TG 24:0_18:1_18:1

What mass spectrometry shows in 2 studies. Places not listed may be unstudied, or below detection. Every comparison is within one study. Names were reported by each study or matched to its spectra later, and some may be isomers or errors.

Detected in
  blood serum (Mus musculus) — 1 study
  adipose tissue (Mus musculus) — 1 study

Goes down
  high-fat diet vs chow diet, both with plain water — serum of adult male C57BL/6 mice — 1.8× (n=11)